MTHFD1 (C-1-tetrahydrofolate synthase, cytoplasmic), Felis catus

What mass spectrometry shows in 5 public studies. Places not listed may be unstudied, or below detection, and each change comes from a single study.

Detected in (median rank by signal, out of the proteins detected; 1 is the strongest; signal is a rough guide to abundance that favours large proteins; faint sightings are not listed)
renal cortex  rank 88 of 2600 (1 study)
renal medulla  rank 140 of 2400 (1 study)
brain  rank 350 of 1300 (1 study)
skeletal muscle  rank 680 of 2100 (1 study)
oocytes  rank 1300 of 3200 (1 study)
blood serum  rank 1000 of 1600 (1 study)
connective tissue  rank 1200 of 1800 (1 study)